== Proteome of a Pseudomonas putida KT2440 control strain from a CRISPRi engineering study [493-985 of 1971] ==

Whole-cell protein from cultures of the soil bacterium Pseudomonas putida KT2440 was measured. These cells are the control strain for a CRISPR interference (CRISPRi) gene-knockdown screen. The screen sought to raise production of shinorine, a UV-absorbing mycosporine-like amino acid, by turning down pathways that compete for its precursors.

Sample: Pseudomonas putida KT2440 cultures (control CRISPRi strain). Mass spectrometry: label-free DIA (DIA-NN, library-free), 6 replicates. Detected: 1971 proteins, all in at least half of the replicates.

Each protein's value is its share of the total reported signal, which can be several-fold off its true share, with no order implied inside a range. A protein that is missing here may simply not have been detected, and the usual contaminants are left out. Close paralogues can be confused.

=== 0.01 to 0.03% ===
aapJ; aapP; aapQ; Isocitrate lyase (aceA); Glutamate-pyruvate aminotransferase AlaA (alaA); Transcriptional regulatory protein AlgQ (algQ); S-ureidoglycine aminohydrolase (allE); aldehyde dehydrogenase (NAD(+)) (amaB); Aminotransferase (amaC); Amino-acid acetyltransferase (argA); Ornithine carbamoyltransferase (argF); Arginine biosynthesis bifunctional protein ArgJ (argJ); Lysine / arginine / ornithine ABC transporter-periplasmic binding protein (argT); Chorismate synthase (aroC); Shikimate dehydrogenase (NADP(+)) (aroE); Phospho-2-dehydro-3-deoxyheptonate aldolase (aroF-I); Phospho-2-dehydro-3-deoxyheptonate aldolase (aroH); aruG; Aspartate ammonia-lyase (aspA); N-succinylglutamate 5-semialdehyde dehydrogenase (astD); Succinylglutamate desuccinylase (astE); Outer membrane protein assembly factor BamD (bamD).
Oxygen-dependent choline dehydrogenase (betA); Choline/carnitine/betaine transporter BetTC (betT-III); Bacterioferritin (bfr-I); ATP-dependent dethiobiotin synthetase BioD (bioD); Dihydrolipoamide acetyltransferase component of pyruvate dehydrogenase complex (bkdB); braF; cafA; Aldehyde dehydrogenase (calB); cytochrome-c oxidase (ccoN-I); Cytochrome c oxidase subunit, cbb3-type (ccoO-II); Cbb3-type cytochrome c oxidase subunit (ccoP-II); Chemotaxis protein methyltransferase Cher2 (cheR2); Response regulator for chemotactic signal transduction (cheY); Protein phosphatase CheZ (cheZ); Quinone reductase (chrR); ATP-dependent serine protease (clpA); Protein ClpV1 (clpV); coaBC; Protein CobW (cobW); Cytosine deaminase / isoguanine deaminase (codA); 3-demethoxyubiquinol 3-hydroxylase (coq7); Magnesium and cobalt efflux protein CorC (corC).
Cold shock-like protein CspD (cspD); cstA; Esterified fatty acid cis/trans isomerase (cti); serine O-acetyltransferase (cysE); Siroheme synthase (cysG); D-alanyl-D-alanine carboxypeptidase (dacB); 4-hydroxy-tetrahydrodipicolinate synthase (dapA); N-succinyl-L,L-diaminopimelate aminotransferase alternative (dapC); Diaminopimelate epimerase (dapF); Dual-action ribosomal maturation protein DarP (darP); dCTP deaminase (dcd); C4-dicarboxylate transport transcriptional regulatory protein (dctD-II); D-alanine--D-alanine ligase B (ddlB); Peptide deformylase 1 (def1); D-lactate dehydrogenase (cytochrome) (dld2); Chromosomal replication initiator protein DnaA (dnaA); Periplasmic dipeptide transport protein (dppA-IV); 1-deoxy-D-xylulose-5-phosphate synthase (dxs); Glyoxalase (elbB); GTPase Era (era); 3-oxoacyl-[acyl-carrier-protein] synthase 2 (fabF); 3-ketoacyl-CoA thiolase (fadA).
fadD; Fructose-1,6-bisphosphatase class 1 (fbp); Protein FdhE homolog (fdhE); Formate dehydrogenase iron-sulfur subunit (fdoH); Signal recognition particle protein (ffh); Peptidyl-prolyl cis-trans isomerase (fklB-I); Flagellar hook-associated protein 1 (flgK); Flagellar hook-associated protein FlgL (flgL); Flagellar motor switch protein FliM (fliM); Flagellar motor switch protein FliN (fliN); Bifunctional protein FolD 2 (folD2); GTP cyclohydrolase 1 1 (folE1); Dihydropteroate synthase (folP); S-(hydroxymethyl)glutathione dehydrogenase (frmA); phosphoenolpyruvate--protein phosphotransferase (fruB); fruR; ATP-dependent zinc metalloprotease FtsH (ftsH); gacA; Glutamate dehydrogenase (gdhA); 2-ketoaldonate reductase / hydroxypyruvate/glyoxylate reductase (ghrB); Glutamine--fructose-6-phosphate aminotransferase [isomerizing] (glmS); Glycerol kinase (glpK).
Glutamate synthase (NADPH) beta subunit (gltD); Gluconokinase (gnuK); Glutathione reductase (gor); Glycerol-3-phosphate dehydrogenase [NAD(P)+] (gpsA); Glutathione synthetase (gshB); Mannose/glucose ABC transporter, permease protein (gtsB); Uroporphyrinogen decarboxylase (hemE); Ferrochelatase (hemH); Glutamate-1-semialdehyde 2,1-aminomutase (hemL); HTH-type transcriptional regulator HexR (hexR); GTPase HflX (hflX); Histidinol-phosphate aminotransferase (hisC); Imidazole glycerol phosphate synthase subunit HisH (hisH); fumarylacetoacetase (hmgB); RNA helicase (hrpA); Chaperone protein HscA homolog (hscA); site-specific DNA-methyltransferase (adenine-specific) (hsdM); Integration host factor subunit alpha (ihfA); L-threonine dehydratase (ilvA-II); Octaprenyl diphosphate synthase (ispB); 2-dehydro-3-deoxyphosphooctonate aldolase 1 (kdsA1); 2-dehydro-3-deoxyphosphooctonate aldolase 2 (kdsA2).
Arabinose 5-phosphate isomerase (kdsD); Epimerase (kguE); Signal peptidase I (lepB); DNA ligase (ligA); Apolipoprotein N-acyltransferase (lnt); Lipopolysaccharide export system ATP-binding protein LptB (lptB); Acyl-[acyl-carrier-protein]--UDP-N-acetylglucosamine O-acyltransferase (lpxA); UDP-3-O-acyl-N-acetylglucosamine deacetylase (lpxC); Diaminopimelate decarboxylase (lysA-II); Methionine aminopeptidase (map); Methyl-accepting chemotaxis protein McpA (mcpA); Methyl-accepting chemotaxis protein McpG (mcpG); Methyl-accepting chemotaxis protein McpQ (mcpQ); Methionine import ATP-binding protein MetN 1 (metN1); metY; O-succinylhomoserine sulfhydrylase (metZ); Transcription-repair-coupling factor (mfd); Cell division topological specificity factor (minE); Phospholipid ABC transporter binding protein (mlaD); Intermembrane phospholipid transport system ATP-binding protein MlaF (mlaF); methylmalonate-semialdehyde dehydrogenase (CoA acylating) (mmsA-I); Molybdenum cofactor biosynthesis protein B (moaB-I).
Flagellar motor rotation protein (motA); Probable malate:quinone oxidoreductase 2 (mqo2); Probable malate:quinone oxidoreductase 3 (mqo3); Penicillin-binding protein 1A (mrcA); ATP-dependent lipid A-core flippase (msbA); Large-conductance mechanosensitive channel (mscL); Sigma factor AlgU regulatory protein MucB (mucB); N-acetylmuramic acid 6-phosphate phosphatase (mupP); UDP-N-acetylmuramate--L-alanine ligase (murC); UDP-N-acetylglucosamine--N-acetylmuramyl-(pentapeptide) pyrophosphoryl-undecaprenol N-acetylglucosamine transferase (murG); DNA mismatch repair protein MutS (mutS); hydroxymethylglutaryl-CoA lyase (mvaB); L-aspartate oxidase (nadB); NAD kinase (nadK); Beta-hexosaminidase (nagZ); Carboxynorspermidine/carboxyspermidine decarboxylase (nspC); ntrB; NADH-quinone oxidoreductase subunit E (nuoE); NADH-quinone oxidoreductase subunit H (nuoH); NADH-quinone oxidoreductase subunit L (nuoL); Transcription antitermination protein NusB (nusB); Organic hydroperoxide resistance protein (ohr).
omlA; Glucans biosynthesis protein G (opgG); Outer membrane protein H1 (oprH); paaH; Pantothenate synthetase (panC); Probable chromosome-partitioning protein ParB (parB); DNA topoisomerase 4 subunit A (parC); DNA topoisomerase 4 subunit B (parE); Medium chain aldehyde dehydrogenase (patD); 3-carboxy-cis,cis-muconate cycloisomerase (pcaB); Transcription regulatory protein (Pca regulon) (pcaR); Poly(A) polymerase I (pcnB); Phosphoglucomutase (pgm); phaC; histidine kinase (phoQ); DNA polymerase I (polA); potG; Peptidyl-prolyl cis-trans isomerase C (Rotamase C) (ppiC-II); ADP/GDP-polyphosphate phosphotransferase (ppkB); pprA; Transcriptional regulator (PP_0017); Beta-lactamase domain protein, putative hydrolase (PP_0052).
Luciferase-like monooxygenase (PP_0088); Lipoprotein (PP_0091); diguanylate cyclase (PP_0129); GGDEF domain protein (PP_0165); Membrane fusion protein (MFP) family protein (PP_0166); TIGR02647 family protein (PP_0181); Response regulator (PP_0215); 3-methylmercaptopropionyl-CoA dehydrogenase (PP_0370); Hemerythrin-like domain-containing protein (PP_0536); Acetyltransferase, GNAT family (PP_0541); NAD(P)-binding domain-containing protein (PP_0550); 3-oxoacyl-(Acyl-carrier-protein) reductase (PP_0581); Methyl-accepting chemotaxis transducer (PP_0584); Adenine deaminase (PP_0591); Omega-amino acid--pyruvate aminotransferase (PP_0596); ATPase AAA-type core domain-containing protein (PP_0640); Homocysteine S-methyltransferase family protein (PP_0658); Renalase (PP_0742); Aminopeptidase (PP_0750); Peptidase M48 domain-containing protein (PP_0759); Protein secretion ABC efflux system, permease and ATP-binding protein (PP_0804); DUF541 domain-containing protein (PP_0886).
Imelysin-like domain-containing protein (PP_0909); Imelysin-like domain-containing protein (PP_0913); cyclic-guanylate-specific phosphodiesterase (PP_0914); Acyl-CoA dehydrogenase (PP_0925); Nucleotide-binding protein PP_0949 (PP_0949); peptidoglycan glycosyltransferase (PP_1058); Glutamate synthase, large subunit (PP_1060); DUF945 domain-containing protein (PP_1230); Glutathione S-transferase family protein (PP_1347); Nucleotide-binding protein PP_1352 (PP_1352); AAA+ ATPase domain-containing protein (PP_1372); 3-hydroxyisobutyryl-CoA hydrolase (PP_1412); Uncharacterized protein (PP_1423); diguanylate cyclase (PP_1494); Flavohemoglobin expression-modulating QEGLA motif protein (PP_1499); DUF4197 domain-containing protein (PP_1518); Transcriptional regulator, Cro/CI family (PP_1549); DNA-binding response regulator (PP_1635); Dehydrogenase subunit (PP_1661); Alcohol dehydrogenase, zinc-containing (PP_1720); Aldolase/synthase (PP_1791); Glutathione S-transferase family protein (PP_1821).
Hydrolase, isochorismatase family (PP_1826); Sulfatase N-terminal domain-containing protein (PP_1838); Enoyl-CoA hydratase/isomerase family protein (PP_1845); ATP/GTP-binding protein of the AAA+ family (PP_1876); Peptidase (PP_1908); Large ribosomal RNA subunit accumulation protein YceD (PP_1910); 4-hydroxy-tetrahydrodipicolinate synthase (PP_2036); Putative phosphoenolpyruvate synthase regulatory protein (PP_2081); Aerotaxis receptor (PP_2111); CheV-like chemotaxis protein (PP_2128); Universal stress protein (PP_2132); Acetyl-CoA acetyltransferase (PP_2215); enoyl-CoA hydratase (PP_2217); PNPLA domain-containing protein (PP_2305); CHAD domain-containing protein (PP_2307); Inactive transglutaminase fused to 7 transmembrane helices (PP_2331); DUF934 domain-containing protein (PP_2370); Uncharacterized protein (PP_2381); DUF4174 domain-containing protein (PP_2396); UPF0502 protein PP_2442 (PP_2442); Transcriptional regulator, IclR family (PP_2601); DNA-binding response regulator (PP_2907).
Response regulator (PP_2942); DUF1795 domain-containing protein (PP_3107); Exopolysaccharide transport protein (PP_3127); non-specific protein-tyrosine kinase (PP_3128); Glycosyl transferase (PP_3135); Universal stress protein family (PP_3156); Acetyltransferase, GNAT family (PP_3232); Heat shock protein, HSP20 family (PP_3234); Gluconate 2-dehydrogenase cytochrome c subunit (PP_3382); Gluconate 2-dehydrogenase flavoprotein subunit (PP_3383); Gluconate 2-dehydrogenase gamma subunit (PP_3384); ThiJ/PfpI family protein (PP_3431); 2,3-dihydroxy-2,3-dihydro-p-cumate dehydrogenase (PP_3547); Uncharacterized protein (PP_3611); Isoquinoline 1-oxidoreductase, beta subunit (PP_3622); Acyl-CoA dehydrogenase (PP_3638); Transcriptional regulator, GntR family (PP_3649); Transcriptional regulator MvaT, P16 subunit (PP_3693); Glutathione S-transferase family protein (PP_3742); Shikimate 5-dehydrogenase (PP_3768); Uncharacterized protein (PP_3785); Uncharacterized protein (PP_3904).
ATP-binding protein (PP_3988); Glutathione S-transferase family protein (PP_4104); FixH family protein (PP_4260); Nucleoid-associated protein PP_4268 (PP_4268); Transcriptional regulator, GntR family (PP_4283); Beta-ketoacyl-acyl-carrier-protein synthase I (PP_4379); Chemotaxis protein (PP_4393); Uncharacterized HTH-type transcriptional regulator y4tD (PP_4424); Transcriptional regulator, MarR family (PP_4515); YecA family protein (PP_4517); Aerotaxis receptor (PP_4521); MaoC-like domain-containing protein (PP_4552); ATPase, AAA family (PP_4573); Cyclic diguanosine monophosphate-binding protein (PP_4642); Alginate biosynthesis transcriptional regulatory protein AlgB (PP_4696); Alcohol dehydrogenase, zinc-containing (PP_4760); AsnC family transcriptional regulator (PP_4776); Membrane-bound lytic murein transglycosylase (PP_4798); SPFH domain/Band 7 family protein (PP_4834); Histidine kinase (PP_4910); FAD dependent oxidoreductase domain-containing protein (PP_4931); Amino acid ABC transporter, periplasmic amino acid-binding protein (PP_5024).
Sulfurtransferase (PP_5055); SPOR domain-containing protein (PP_5077); Processin peptidase (PP_5112); UPF0149 protein PP_5201 (PP_5201); Transcriptional regulator SutA RNAP-binding domain-containing protein (PP_5232); YicC family protein (PP_5295); Signal transduction protein (PP_5311); Response regulator (PP_5324); Putative glucose-6-phosphate 1-epimerase (PP_5332); Fatty acid methyltransferase (PP_5365); Peptide chain release factor 3 (prfC); Ribosomal protein uL3 glutamine methyltransferase (prmB); Pyrroline-5-carboxylate reductase (proI); 2-methylisocitrate lyase (prpB); Propionyl-CoA synthetase (prpE); Aconitate isomerase (prpF); HTH-type transcriptional regulator PtxS (ptxS); N5-carboxyaminoimidazole ribonucleotide mutase (purE); N5-carboxyaminoimidazole ribonucleotide synthase (purK); Formyltetrahydrofolate deformylase (purU-II); Orotate phosphoribosyltransferase (pyrE); Uridylate kinase (pyrH).
Pyrimidine operon regulatory protein/uracil phosphoribosyltransferase (pyrR); Quinate dehydrogenase (Quinone) (quiA); Ribosome-associated ATPase (rbbA); Ribosome-binding factor A (rbfA); Photosynthetic apparatus regulatory protein RegA (regA); 3,4-dihydroxy-2-butanone 4-phosphate synthase (ribAB-I); Ribosomal protein uS12 methylthiotransferase RimO (rimO); 23S rRNA (guanosine-2'-O-)-methyltransferase RlmB (rlmB); Ribosomal RNA large subunit methyltransferase I (rlmI); Ribosomal RNA large subunit methyltransferase K/L (rlmL); Large ribosomal subunit protein bL32 (rpmF); Large ribosomal subunit protein bL33 (rpmG); RNA polymerase sigma factor (rpoE); RNA polymerase sigma-54 factor (rpoN); DNA-directed RNA polymerase subunit omega (rpoZ); Ribosomal RNA small subunit methyltransferase H (rsmH); Ribosomal RNA small subunit methyltransferase I (rsmI); Succinate dehydrogenase cytochrome b556 subunit (sdhC); Selenocysteyl-tRNA-specific translation elongation factor (selB); Phosphoserine phosphatase (serB); Phosphoserine aminotransferase (serC); Peptidyl-prolyl cis-trans isomerase (slyD).
guanosine-3',5'-bis(diphosphate) 3'-diphosphatase (spoT); Polyamine:pyruvate transaminase (spuC-I); Polyamine:pyruvate transaminase (spuC-II); Spermidine/putrescine ABC transporter-periplasmic subunit (spuE); Glutamylpolyamine synthetase (spuI); Single-stranded DNA-binding protein (ssb); 3-mercaptopyruvate sulfurtransferase (sseA); Transaldolase (tal); Protein tas (tas); Queuine tRNA-ribosyltransferase (tgt); hydroxymethylpyrimidine kinase (thiD); Thiazole synthase (thiG); Homoserine kinase (thrB); Protease involved in Microcin B17 maturation and in sensitivity to the DNA gyrase inhibitor LetD (tldD); Tol-Pal system protein TolQ (tolQ); Thiol peroxidase (tpx); Maltooligosyl trehalose synthase (treY); tRNA/tmRNA (uracil-C(5))-methyltransferase (trmA); Tryptophan synthase alpha chain (trpA); Anthranilate phosphoribosyltransferase (trpD); trx-1; tRNA threonylcarbamoyladenosine biosynthesis protein TsaE (tsaE).
Toluene tolerance protein (ttg2D); Probable efflux pump periplasmic linker TtgA (ttgA); Probable efflux pump membrane transporter TtgB (ttgB); Probable efflux pump outer membrane protein TtgC (ttgC); 3-octaprenyl-4-hydroxybenzoate carboxy-lyase (ubiD); ubiF; Ubiquinone biosynthesis O-methyltransferase (ubiG); Uracil phosphoribosyltransferase (upp); Urease subunit alpha (ureC); Urease accessory protein UreG (ureG); ATP-binding protein Uup (uup); UvrABC system protein A (uvrA); DNA helicase II (uvrD); Xanthine dehydrogenase subunit XdhA (xdhA); Xanthine dehydrogenase subunit XdhB (xdhB); Xanthine phosphoribosyltransferase (xpt); Exodeoxyribonuclease III / apurinic/apyrimidinic endodeoxyribonuclease VI (xthA); PhoH-like protein (ybeZ); GTP cyclohydrolase 1 type 2 homolog (ybgI); Probable ATP-binding protein YbiT (ybiT); Cofactor of beta-methylthiolation of ribosomal protein S12 (ycaO); Ribosome-binding ATPase YchF (ychF).
Maturation enzyme (yciO); 3-hydroxy acid dehydrogenase, NADP-dependent / malonic semialdehyde reductase (ydfG); D-2-hydroxyglutarate dehydrogenase (ydiJ); Conserved protein with NAD(P)-binding Rossmann-fold domain (yfcH); GSH-dependent disulfide bond oxidoreductase (yghU); Thiamine triphosphatase (ygiF); OmpA/MotB domain-containing protein (yiaD); Membrane protein insertase YidC (yidC); Zinc metalloprotease (ypfJ); Cell division protein ZapE (zapE); P-loop guanosine triphosphatase-dependent zinc chaperone (zinU).

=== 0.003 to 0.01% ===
Acetoacetyl-coenzyme A synthetase (aacs); 3-sulfinopropanoyl-CoA desulfinase (acd); aspC; bkdA1; P-type Cu(+) transporter (cadA-II); CmaX protein (cmaX); Small-conductance mechanosensitive channel (cmpX); Cell division coordinator CpoB (cpoB); Cysteine synthase (cysM); dnaE.
Thiol:disulfide interchange protein (dsbA); Probable GTP-binding protein EngB (engB); Methionyl-tRNA formyltransferase (fmt); Glycine dehydrogenase (decarboxylating) 2 (gcvP2); Alpha-1,4-glucan:maltose-1-phosphate maltosyltransferase (glgE); Bifunctional uridylyltransferase/uridylyl-removing enzyme (glnD); Glutamate/aspartate import permease protein GltK (gltK); DNA-binding response regulator (gltR-II); Tartronate semialdehyde reductase (glxR); Glutathione peroxidase (gpx).
Coproporphyrinogen-III oxidase (hemN); 1-(5-phosphoribosyl)-5-[(5-phosphoribosylamino)methylideneamino] imidazole-4-carboxamide isomerase (hisA); Imidazoleglycerol-phosphate dehydratase (hisB); 4-hydroxy-3-methylbut-2-enyl diphosphate reductase (ispH); 3-deoxy-manno-octulosonate cytidylyltransferase (kdsB); 3-deoxy-D-manno-octulosonate 8-phosphate phosphatase KdsC (kdsC); lctP; Lipopolysaccharide export system protein LptA (lptA); Lipopolysaccharide export system protein LptC (lptC); Biotin carboxylase (mccA).
HTH-type transcriptional regulator MetR (metR-I); Homoserine O-succinyltransferase (metXS); tRNA modification GTPase MnmE (mnmE); Molybdopterin-synthase adenylyltransferase (moeB); Flagellar motor rotation protein (motB); Transcriptional regulator MraZ (mraZ); Iron-sulfur cluster carrier protein (mrp); ADP-ribose pyrophosphatase (nudF); 3-methyl-2-oxobutanoate hydroxymethyltransferase (panB); Xaa-Pro aminopeptidase (pepP).
Poly(3-hydroxyalkanoate) depolymerase (phaB); Pterin-4-alpha-carbinolamine dehydratase (phhB); Phosphate-specific transport system accessory protein PhoU (phoU); Proline iminopeptidase (pip); NAD(P) transhydrogenase subunit beta (pntB); Electron transport protein SCO1/SenC (PP_0111); Transcriptional factor-related protein (PP_0173); Glutathione S-transferase (PP_0183); CBS domain-containing protein (PP_0202); serine O-acetyltransferase (PP_0228).
NAD-dependent epimerase/dehydratase family protein (PP_0501); Membrane fusion protein (MFP) family protein (PP_0803); Outer membrane efflux protein (PP_0805); Methionine/glutamine aminotransferase (PP_0858); Carbon-nitrogen hydrolase family protein (PP_0939); Synthetase (PP_1111); cysteine synthase (PP_1113); FAD-dependent protein C-terminal domain-containing protein (PP_1134); 3-hydroxyisobutyrate dehydrogenase family protein (PP_1143); Membrane fusion efflux protein (PP_1152).
Dienelactone hydrolase family protein (PP_1184); Oxidoreductase, short-chain dehydrogenase/reductase family (PP_1274); Lipoprotein (PP_1322); Oxaloacetate decarboxylase (PP_1389); Tricarboxylate transport protein TctC (PP_1418); YaeQ family protein (PP_1476); OmpA family protein (PP_1502); Cytochrome C (PP_1659); DUF2066 domain-containing protein (PP_1666); UPF0434 protein PP_1901 (PP_1901).
Transcriptional regulator, TetR family (PP_2144); Terminase (PP_2309); Pyridine nucleotide-disulphide oxidoreductase family protein (PP_2867); Uncharacterized protein (PP_2875); ImcF-like family protein (PP_3091); Glycosyl transferase, group 1 family protein (PP_3139); Glycosyl transferase, group 2 family protein (PP_3140); Glutamine synthetase (PP_3148); Endoribonuclease L-PSP (PP_3496); Transcriptional regulator, GntR family (PP_3603).
DUF6602 domain-containing protein (PP_3707); Glycoside hydrolase (PP_4041); ParA family protein (PP_4334); Topoisomerase II (PP_4476); UPF0250 protein PP_4802 (PP_4802); MaoC domain protein (PP_4817); Toluene tolerance protein (PP_4937); DUF4399 domain-containing protein (PP_5156); Pyrroloquinoline-quinone synthase (pqqC); 2-methylcitrate dehydratase (prpD).
Orotidine 5'-phosphate decarboxylase (pyrF); S-adenosylmethionine:tRNA ribosyltransferase-isomerase (queA); ATP-dependent RNA helicase RhlB (rhlB); DEAD-box ATP-dependent RNA helicase RhpA (rhlE-I); 3,4-dihydroxy-2-butanone 4-phosphate synthase (ribAB-II); Riboflavin biosynthesis protein (ribF); Ribosome maturation factor RimP (rimP); Ribose-5-phosphate isomerase A (rpiA); Ribosomal RNA small subunit methyltransferase G (rsmG); Protein-export membrane protein SecF (secF).
Acyl-CoA thioesterase 2 (tesB); Thymidylate synthase (thyA); Triosephosphate isomerase (tpiA); 2-octaprenyl-6-methoxyphenyl hydroxylase (ubiH); Ubiquinone biosynthesis accessory factor UbiK (ubiK); Urease subunit beta (ureB); Regulator of flagellation (ycfJ); Peptidase (yegQ).